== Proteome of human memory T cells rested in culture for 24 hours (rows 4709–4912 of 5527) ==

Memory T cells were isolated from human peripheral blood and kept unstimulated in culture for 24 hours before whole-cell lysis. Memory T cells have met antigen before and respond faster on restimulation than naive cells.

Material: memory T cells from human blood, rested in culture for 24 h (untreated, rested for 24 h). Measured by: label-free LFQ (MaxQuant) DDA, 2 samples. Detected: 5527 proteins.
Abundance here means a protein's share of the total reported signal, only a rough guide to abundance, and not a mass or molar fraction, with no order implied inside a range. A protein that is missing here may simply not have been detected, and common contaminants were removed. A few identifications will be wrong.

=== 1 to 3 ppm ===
{"Symbol": "ABCC1", "Accession": "P33527", "Description": "Multidrug resistance-associated protein 1"}
{"Symbol": "ABHD17A", "Accession": "Q96GS6", "Description": "Alpha/beta hydrolase domain-containing protein 17A"}
{"Symbol": "ABTB3", "Accession": "A6QL63", "Description": "Ankyrin repeat- and BTB/POZ domain-containing protein 3"}
{"Symbol": "ACOT8", "Accession": "O14734", "Description": "Acyl-coenzyme A thioesterase 8"}
{"Symbol": "ACOX1", "Accession": "Q15067", "Description": "Peroxisomal acyl-coenzyme A oxidase 1"}
{"Symbol": "AGPAT1", "Accession": "Q99943", "Description": "1-acyl-sn-glycerol-3-phosphate acyltransferase alpha"}
{"Symbol": "AGT", "Accession": "P01019", "Description": "Angiotensinogen"}
{"Symbol": "ALG11", "Accession": "Q2TAA5", "Description": "GDP-Man:Man(3)GlcNAc(2)-PP-Dol alpha-1,2-mannosyltransferase"}
{"Symbol": "ALG3", "Accession": "Q92685", "Description": "Dol-P-Man:Man(5)GlcNAc(2)-PP-Dol alpha-1,3-mannosyltransferase"}
{"Symbol": "ALKBH8", "Accession": "Q96BT7", "Description": "tRNA (carboxymethyluridine(34)-5-O)-methyltransferase ALKBH8"}
{"Symbol": "ANO6", "Accession": "Q4KMQ2", "Description": "Anoctamin-6"}
{"Symbol": "ANTXR2", "Accession": "P58335", "Description": "Anthrax toxin receptor 2"}
{"Symbol": "AP5Z1", "Accession": "O43299", "Description": "AP-5 complex subunit zeta-1"}
{"Symbol": "ARMCX3", "Accession": "Q9UH62", "Description": "Armadillo repeat-containing X-linked protein 3"}
{"Symbol": "ARMH3", "Accession": "Q5T2E6", "Description": "Armadillo-like helical domain-containing protein 3"}
{"Symbol": "ARNT", "Accession": "P27540", "Description": "Aryl hydrocarbon receptor nuclear translocator"}
{"Symbol": "ARRDC1", "Accession": "Q8N5I2", "Description": "Arrestin domain-containing protein 1"}
{"Symbol": "ASL", "Accession": "P04424", "Description": "Argininosuccinate lyase"}
{"Symbol": "ATAD2", "Accession": "Q6PL18", "Description": "ATPase family AAA domain-containing protein 2"}
{"Symbol": "ATXN7L3B", "Accession": "Q96GX2", "Description": "Ataxin-7-like protein 3B"}
{"Symbol": "BAG4", "Accession": "O95429", "Description": "BAG family molecular chaperone regulator 4"}
{"Symbol": "BPI", "Accession": "P17213", "Description": "Bactericidal permeability-increasing protein"}
{"Symbol": "BPNT2", "Accession": "Q9NX62", "Description": "Golgi-resident adenosine 3',5'-bisphosphate 3'-phosphatase"}
{"Symbol": "BRI3BP", "Accession": "Q8WY22", "Description": "BRI3-binding protein"}
{"Symbol": "C1RL", "Accession": "Q9NZP8", "Description": "Complement C1r subcomponent-like protein"}
{"Symbol": "C7", "Accession": "P10643", "Description": "Complement component C7"}
{"Symbol": "CA1", "Accession": "P00915", "Description": "Carbonic anhydrase 1"}
{"Symbol": "CASC3", "Accession": "O15234", "Description": "Protein CASC3"}
{"Symbol": "CASP7", "Accession": "P55210", "Description": "Caspase-7"}
{"Symbol": "CASTOR1", "Accession": "Q8WTX7", "Description": "Cytosolic arginine sensor for mTORC1 subunit 1"}
{"Symbol": "CEP192", "Accession": "H0Y966", "Description": "Centrosomal protein 192"}
{"Symbol": "CEP350", "Accession": "Q5VT06", "Description": "Centrosome-associated protein 350"}
{"Symbol": "CEP57", "Accession": "Q86XR8", "Description": "Centrosomal protein of 57 kDa"}
{"Symbol": "CIR1", "Accession": "Q86X95", "Description": "Corepressor interacting with RBPJ 1"}
{"Symbol": "CLCN7", "Accession": "P51798", "Description": "H(+)/Cl(-) exchange transporter 7"}
{"Symbol": "CLIC5", "Accession": "Q9NZA1", "Description": "Chloride intracellular channel protein 5"}
{"Symbol": "CNTROB", "Accession": "Q8N137", "Description": "Centrobin"}
{"Symbol": "COMMD6", "Accession": "Q7Z4G1", "Description": "COMM domain-containing protein 6"}
{"Symbol": "COQ10B/COQ10A", "Accession": "Q9H8M1", "Description": "Coenzyme Q-binding protein COQ10 homolog B, mitochondrial"}
{"Symbol": "CREBRF", "Accession": "Q8IUR6", "Description": "CREB3 regulatory factor"}
{"Symbol": "CRTC1", "Accession": "Q6UUV9", "Description": "CREB-regulated transcription coactivator 1"}
{"Symbol": "CSNK1G2/CSNK1G3", "Accession": "P78368", "Description": "Casein kinase I isoform gamma-2"}
{"Symbol": "CTNNA1", "Accession": "P35221", "Description": "Catenin alpha-1"}
{"Symbol": "CYB5R4", "Accession": "Q7L1T6", "Description": "Cytochrome b5 reductase 4"}
{"Symbol": "D2HGDH", "Accession": "Q8N465", "Description": "D-2-hydroxyglutarate dehydrogenase, mitochondrial"}
{"Symbol": "DBN1", "Accession": "Q16643", "Description": "Drebrin"}
{"Symbol": "DCP2", "Accession": "Q8IU60", "Description": "m7GpppN-mRNA hydrolase"}
{"Symbol": "DDX10", "Accession": "Q13206", "Description": "Probable ATP-dependent RNA helicase DDX10"}
{"Symbol": "DENND4A", "Accession": "Q7Z401", "Description": "C-myc promoter-binding protein"}
{"Symbol": "DHPS", "Accession": "P49366", "Description": "Deoxyhypusine synthase"}
{"Symbol": "DHRS11", "Accession": "Q6UWP2", "Description": "Dehydrogenase/reductase SDR family member 11"}
{"Symbol": "DIAPH2", "Accession": "O60879", "Description": "Protein diaphanous homolog 2"}
{"Symbol": "DMTN", "Accession": "Q08495", "Description": "Dematin"}
{"Symbol": "DNAJC10", "Accession": "Q8IXB1", "Description": "DnaJ homolog subfamily C member 10"}
{"Symbol": "DOHH", "Accession": "Q9BU89", "Description": "Deoxyhypusine hydroxylase"}
{"Symbol": "EAPP", "Accession": "Q56P03", "Description": "E2F-associated phosphoprotein"}
{"Symbol": "EARS2", "Accession": "Q5JPH6", "Description": "Nondiscriminating glutamyl-tRNA synthetase EARS2, mitochondrial"}
{"Symbol": "EFHD1", "Accession": "Q9BUP0", "Description": "EF-hand domain-containing protein D1"}
{"Symbol": "ELL3", "Accession": "Q9HB65", "Description": "RNA polymerase II elongation factor ELL3"}
{"Symbol": "EMC10", "Accession": "Q5UCC4", "Description": "ER membrane protein complex subunit 10"}
{"Symbol": "ENDOG", "Accession": "Q14249", "Description": "Endonuclease G, mitochondrial"}
{"Symbol": "ENPP4", "Accession": "Q9Y6X5", "Description": "Bis(5'-adenosyl)-triphosphatase ENPP4"}
{"Symbol": "EP300", "Accession": "Q09472", "Description": "Histone acetyltransferase p300"}
{"Symbol": "ERN1", "Accession": "O75460", "Description": "Serine/threonine-protein kinase/endoribonuclease IRE1"}
{"Symbol": "F8A1", "Accession": "P23610", "Description": "40-kDa huntingtin-associated protein"}
{"Symbol": "FBXL20", "Accession": "Q96IG2", "Description": "F-box/LRR-repeat protein 20"}
{"Symbol": "FBXO38", "Accession": "Q6PIJ6", "Description": "F-box only protein 38"}
{"Symbol": "FBXW11/BTRC", "Accession": "Q9UKB1", "Description": "F-box/WD repeat-containing protein 11"}
{"Symbol": "FDX1", "Accession": "P10109", "Description": "Adrenodoxin, mitochondrial"}
{"Symbol": "FNDC3A", "Accession": "Q9Y2H6", "Description": "Fibronectin type-III domain-containing protein 3A"}
{"Symbol": "FSCN1", "Accession": "Q16658", "Description": "Fascin"}
{"Symbol": "FTSJ1", "Accession": "Q9UET6", "Description": "tRNA (cytidine(32)/guanosine(34)-2'-O)-methyltransferase"}
{"Symbol": "GABARAP/GABARAPL1", "Accession": "O95166", "Description": "Gamma-aminobutyric acid receptor-associated protein"}
{"Symbol": "GEMIN4", "Accession": "P57678", "Description": "Gem-associated protein 4"}
{"Symbol": "GOLGA5", "Accession": "Q8TBA6", "Description": "Golgin subfamily A member 5"}
{"Symbol": "GPATCH1", "Accession": "Q9BRR8", "Description": "G patch domain-containing protein 1"}
{"Symbol": "GPATCH11", "Accession": "Q8N954", "Description": "G patch domain-containing protein 11"}
{"Symbol": "GRK5", "Accession": "P34947", "Description": "G protein-coupled receptor kinase 5"}
{"Symbol": "GTF3A", "Accession": "Q92664", "Description": "Transcription factor IIIA"}
{"Symbol": "HACD2", "Accession": "Q6Y1H2", "Description": "Very-long-chain (3R)-3-hydroxyacyl-CoA dehydratase 2"}
{"Symbol": "HVCN1", "Accession": "Q96D96", "Description": "Voltage-gated hydrogen channel 1"}
{"Symbol": "IFIH1", "Accession": "Q9BYX4", "Description": "Interferon-induced helicase C domain-containing protein 1"}
{"Symbol": "IGHV3-30-5/IGHV3-30/IGHV3-23", "Accession": "P0DP03", "Description": "Immunoglobulin heavy variable 3-30-5"}
{"Symbol": "IGKV2-28/IGKV2D-28/IGKV2-40/…", "Accession": "A0A075B6P5", "Description": "Immunoglobulin kappa variable 2-28"}
{"Symbol": "IGKV4-1", "Accession": "P06312", "Description": "Immunoglobulin kappa variable 4-1"}
{"Symbol": "IGLV1-47/IGLV1-44", "Accession": "P01700", "Description": "Immunoglobulin lambda variable 1-47"}
{"Symbol": "IRF4", "Accession": "Q15306", "Description": "Interferon regulatory factor 4"}
{"Symbol": "ITGB1BP1", "Accession": "O14713", "Description": "Integrin beta-1-binding protein 1"}
{"Symbol": "KCNA3", "Accession": "P22001", "Description": "Potassium voltage-gated channel subfamily A member 3"}
{"Symbol": "KIFBP", "Accession": "Q96EK5", "Description": "KIF-binding protein"}
{"Symbol": "KLF16", "Accession": "Q9BXK1", "Description": "Krueppel-like factor 16"}
{"Symbol": "KMT2B", "Accession": "Q9UMN6", "Description": "Histone-lysine N-methyltransferase 2B"}
{"Symbol": "LAIR1", "Accession": "Q6GTX8", "Description": "Leukocyte-associated immunoglobulin-like receptor 1"}
{"Symbol": "LDB1", "Accession": "Q86U70", "Description": "LIM domain-binding protein 1"}
{"Symbol": "LGALS3BP", "Accession": "Q08380", "Description": "Galectin-3-binding protein"}
{"Symbol": "LIG4", "Accession": "P49917", "Description": "DNA ligase 4"}
{"Symbol": "LPCAT4", "Accession": "Q643R3", "Description": "Lysophospholipid acyltransferase LPCAT4"}
{"Symbol": "LSR", "Accession": "Q86X29", "Description": "Lipolysis-stimulated lipoprotein receptor"}
{"Symbol": "LYZ", "Accession": "P61626", "Description": "Lysozyme C"}
{"Symbol": "MACROH2A2", "Accession": "Q9P0M6", "Description": "Core histone macro-H2A.2"}
{"Symbol": "MAD2L1BP", "Accession": "Q15013", "Description": "MAD2L1-binding protein"}
{"Symbol": "MAPK8", "Accession": "P45983", "Description": "Mitogen-activated protein kinase 8"}
{"Symbol": "MBLAC2", "Accession": "Q68D91", "Description": "Acyl-coenzyme A thioesterase MBLAC2"}
{"Symbol": "MCRS1", "Accession": "Q96EZ8", "Description": "Microspherule protein 1"}
{"Symbol": "MED20", "Accession": "Q9H944", "Description": "Mediator of RNA polymerase II transcription subunit 20"}
{"Symbol": "MED28", "Accession": "Q9H204", "Description": "Mediator of RNA polymerase II transcription subunit 28"}
{"Symbol": "MED4", "Accession": "Q9NPJ6", "Description": "Mediator of RNA polymerase II transcription subunit 4"}
{"Symbol": "MED9", "Accession": "Q9NWA0", "Description": "Mediator of RNA polymerase II transcription subunit 9"}
{"Symbol": "MEF2D", "Accession": "Q14814", "Description": "Myocyte-specific enhancer factor 2D"}
{"Symbol": "MFHAS1", "Accession": "Q9Y4C4", "Description": "Malignant fibrous histiocytoma-amplified sequence 1"}
{"Symbol": "MICU1", "Accession": "Q9BPX6", "Description": "Calcium uptake protein 1, mitochondrial"}
{"Symbol": "MICU2", "Accession": "Q8IYU8", "Description": "Calcium uptake protein 2, mitochondrial"}
{"Symbol": "MINDY1", "Accession": "Q8N5J2", "Description": "Ubiquitin carboxyl-terminal hydrolase MINDY-1"}
{"Symbol": "MON1B", "Accession": "Q7L1V2", "Description": "Vacuolar fusion protein MON1 homolog B"}
{"Symbol": "MRPL30", "Accession": "Q8TCC3", "Description": "Large ribosomal subunit protein uL30m"}
{"Symbol": "MRPL51", "Accession": "Q4U2R6", "Description": "Large ribosomal subunit protein mL51"}
{"Symbol": "MRPL54", "Accession": "Q6P161", "Description": "Large ribosomal subunit protein mL54"}
{"Symbol": "MRPS15", "Accession": "P82914", "Description": "Small ribosomal subunit protein uS15m"}
{"Symbol": "MTFMT", "Accession": "Q96DP5", "Description": "Methionyl-tRNA formyltransferase, mitochondrial"}
{"Symbol": "NEMP1", "Accession": "O14524", "Description": "Nuclear envelope integral membrane protein 1"}
{"Symbol": "NFKBIE", "Accession": "O00221", "Description": "NF-kappa-B inhibitor epsilon"}
{"Symbol": "NOM1", "Accession": "Q5C9Z4", "Description": "Nucleolar MIF4G domain-containing protein 1"}
{"Symbol": "NPC1", "Accession": "O15118", "Description": "NPC intracellular cholesterol transporter 1"}
{"Symbol": "PHF12", "Accession": "Q96QT6", "Description": "PHD finger protein 12"}
{"Symbol": "PIGK", "Accession": "Q92643", "Description": "GPI-anchor transamidase"}
{"Symbol": "PINX1", "Accession": "Q96BK5", "Description": "PIN2/TERF1-interacting telomerase inhibitor 1"}
{"Symbol": "PMS2", "Accession": "P54278", "Description": "Mismatch repair endonuclease PMS2"}
{"Symbol": "POLR3K", "Accession": "Q9Y2Y1", "Description": "DNA-directed RNA polymerase III subunit RPC10"}
{"Symbol": "PREPL", "Accession": "Q4J6C6", "Description": "Prolyl endopeptidase-like"}
{"Symbol": "PRKAR1B", "Accession": "P31321", "Description": "cAMP-dependent protein kinase type I-beta regulatory subunit"}
{"Symbol": "PROS1", "Accession": "P07225", "Description": "Vitamin K-dependent protein S"}
{"Symbol": "PSPH", "Accession": "P78330", "Description": "Phosphoserine phosphatase"}
{"Symbol": "PTRH2", "Accession": "Q9Y3E5", "Description": "Peptidyl-tRNA hydrolase 2, mitochondrial"}
{"Symbol": "QTRT2", "Accession": "Q9H974", "Description": "Queuine tRNA-ribosyltransferase accessory subunit 2"}
{"Symbol": "RAB5IF", "Accession": "Q9BUV8", "Description": "GEL complex subunit OPTI"}
{"Symbol": "RAB9A", "Accession": "P51151", "Description": "Ras-related protein Rab-9A"}
{"Symbol": "RANBP10", "Accession": "Q6VN20", "Description": "Ran-binding protein 10"}
{"Symbol": "RB1", "Accession": "P06400", "Description": "Retinoblastoma-associated protein"}
{"Symbol": "RBM18", "Accession": "Q96H35", "Description": "Probable RNA-binding protein 18"}
{"Symbol": "RBMX2", "Accession": "Q9Y388", "Description": "RNA-binding motif protein, X-linked 2"}
{"Symbol": "RCOR1", "Accession": "Q9UKL0", "Description": "REST corepressor 1"}
{"Symbol": "RFT1", "Accession": "Q96AA3", "Description": "Man(5)GlcNAc(2)-PP-dolichol translocation protein RFT1"}
{"Symbol": "RINT1", "Accession": "Q6NUQ1", "Description": "RAD50-interacting protein 1"}
{"Symbol": "RLIM", "Accession": "Q9NVW2", "Description": "E3 ubiquitin-protein ligase RLIM"}
{"Symbol": "RNF123", "Accession": "Q5XPI4", "Description": "E3 ubiquitin-protein ligase RNF123"}
{"Symbol": "RPP25", "Accession": "Q9BUL9", "Description": "Ribonuclease P protein subunit p25"}
{"Symbol": "RRN3", "Accession": "Q9NYV6", "Description": "RNA polymerase I-specific transcription initiation factor RRN3"}
{"Symbol": "RSL24D1", "Accession": "Q9UHA3", "Description": "Probable ribosome biogenesis protein RLP24"}
{"Symbol": "RXRB", "Accession": "P28702", "Description": "Retinoic acid receptor RXR-beta"}
{"Symbol": "SCRN1", "Accession": "Q12765", "Description": "Secernin-1"}
{"Symbol": "SERPINF2", "Accession": "P08697", "Description": "Alpha-2-antiplasmin"}
{"Symbol": "SETD2", "Accession": "Q9BYW2", "Description": "Histone-lysine N-methyltransferase SETD2"}
{"Symbol": "SETD5", "Accession": "Q9C0A6", "Description": "Histone-lysine N-methyltransferase SETD5"}
{"Symbol": "SLC2A1", "Accession": "P11166", "Description": "Solute carrier family 2, facilitated glucose transporter member 1"}
{"Symbol": "SLX9", "Accession": "Q9NSI2", "Description": "Ribosome biogenesis protein SLX9 homolog"}
{"Symbol": "SP140L", "Accession": "Q9H930", "Description": "Nuclear body protein SP140-like protein"}
{"Symbol": "SPICE1", "Accession": "Q8N0Z3", "Description": "Spindle and centriole-associated protein 1"}
{"Symbol": "SPRYD3", "Accession": "Q8NCJ5", "Description": "SPRY domain-containing protein 3"}
{"Symbol": "SRCAP", "Accession": "Q6ZRS2", "Description": "Helicase SRCAP"}
{"Symbol": "SRSF8", "Accession": "Q9BRL6", "Description": "Serine/arginine-rich splicing factor 8"}
{"Symbol": "SSNA1", "Accession": "O43805", "Description": "Microtubule nucleation factor SSNA1"}
{"Symbol": "STARD7", "Accession": "Q9NQZ5", "Description": "StAR-related lipid transfer protein 7, mitochondrial"}
{"Symbol": "STX11", "Accession": "O75558", "Description": "Syntaxin-11"}
{"Symbol": "SUPT7L", "Accession": "O94864", "Description": "STAGA complex 65 subunit gamma"}
{"Symbol": "TAF6L", "Accession": "Q9Y6J9", "Description": "TAF6-like RNA polymerase II p300/CBP-associated factor-associated factor 65 kDa subunit 6L"}
{"Symbol": "TATDN3", "Accession": "Q17R31", "Description": "Deoxyribonuclease TATDN3"}
{"Symbol": "TBCK", "Accession": "Q8TEA7", "Description": "TBC domain-containing protein kinase-like protein"}
{"Symbol": "TBXAS1", "Accession": "P24557", "Description": "Thromboxane-A synthase"}
{"Symbol": "TDP2", "Accession": "O95551", "Description": "Tyrosyl-DNA phosphodiesterase 2"}
{"Symbol": "TESPA1", "Accession": "A2RU30", "Description": "Protein TESPA1"}
{"Symbol": "TFB1M", "Accession": "Q8WVM0", "Description": "Dimethyladenosine transferase 1, mitochondrial"}
{"Symbol": "THAP4", "Accession": "Q8WY91", "Description": "Peroxynitrite isomerase THAP4"}
{"Symbol": "TIMMDC1", "Accession": "Q9NPL8", "Description": "Complex I assembly factor TIMMDC1, mitochondrial"}
{"Symbol": "TMEM192", "Accession": "Q8IY95", "Description": "Transmembrane protein 192"}
{"Symbol": "TMEM201", "Accession": "Q5SNT2", "Description": "Transmembrane protein 201"}
{"Symbol": "TMPPE", "Accession": "Q6ZT21", "Description": "Transmembrane protein with metallophosphoesterase domain"}
{"Symbol": "TMX2", "Accession": "Q9Y320", "Description": "Thioredoxin-related transmembrane protein 2"}
{"Symbol": "TOR1AIP2", "Accession": "Q8NFQ8", "Description": "Torsin-1A-interacting protein 2"}
{"Symbol": "TRAF6", "Accession": "Q9Y4K3", "Description": "TNF receptor-associated factor 6"}
{"Symbol": "TRMT13", "Accession": "Q9NUP7", "Description": "tRNA:m(4)X modification enzyme TRM13 homolog"}
{"Symbol": "TSEN34", "Accession": "Q9BSV6", "Description": "tRNA-splicing endonuclease subunit Sen34"}
{"Symbol": "TTC33", "Accession": "Q6PID6", "Description": "Tetratricopeptide repeat protein 33"}
{"Symbol": "TUT1", "Accession": "Q9H6E5", "Description": "Speckle targeted PIP5K1A-regulated poly(A) polymerase"}
{"Symbol": "TUT7", "Accession": "Q5VYS8", "Description": "Terminal uridylyltransferase 7"}
{"Symbol": "UBA52/UBB", "Accession": "P62987", "Description": "Ubiquitin-ribosomal protein eL40 fusion protein"}
{"Symbol": "ULK3", "Accession": "Q6PHR2", "Description": "Serine/threonine-protein kinase ULK3"}
{"Symbol": "URI1", "Accession": "O94763", "Description": "Unconventional prefoldin RPB5 interactor 1"}
{"Symbol": "USE1", "Accession": "Q9NZ43", "Description": "Vesicle transport protein USE1"}
{"Symbol": "USP22", "Accession": "Q9UPT9", "Description": "Ubiquitin carboxyl-terminal hydrolase 22"}
{"Symbol": "USP34", "Accession": "Q70CQ2", "Description": "Ubiquitin carboxyl-terminal hydrolase 34"}
{"Symbol": "WASHC3", "Accession": "Q9Y3C0", "Description": "WASH complex subunit 3"}
{"Symbol": "WDR4", "Accession": "P57081", "Description": "tRNA (guanine-N(7)-)-methyltransferase non-catalytic subunit WDR4"}
{"Symbol": "WDR47", "Accession": "O94967", "Description": "WD repeat-containing protein 47"}
{"Symbol": "XPNPEP3", "Accession": "Q9NQH7", "Description": "Xaa-Pro aminopeptidase 3"}
{"Symbol": "YAF2", "Accession": "Q8IY57", "Description": "YY1-associated factor 2"}
{"Symbol": "ZBTB2", "Accession": "Q8N680", "Description": "Zinc finger and BTB domain-containing protein 2"}
{"Symbol": "ZBTB8OS", "Accession": "Q8IWT0", "Description": "Protein archease"}
{"Symbol": "ZC3H7B", "Accession": "Q9UGR2", "Description": "Zinc finger CCCH domain-containing protein 7B"}
{"Symbol": "ZER1", "Accession": "Q7Z7L7", "Description": "Protein zer-1 homolog"}
{"Symbol": "ZFP36L2", "Accession": "P47974", "Description": "mRNA decay activator protein ZFP36L2"}
{"Symbol": "ZFYVE19", "Accession": "Q96K21", "Description": "Abscission/NoCut checkpoint regulator"}
{"Symbol": "ZNF330", "Accession": "Q9Y3S2", "Description": "Zinc finger protein 330"}
{"Symbol": "ZNF414", "Accession": "Q96IQ9", "Description": "Zinc finger protein 414"}
{"Symbol": "ZNF524", "Accession": "Q96C55", "Description": "Zinc finger protein 524"}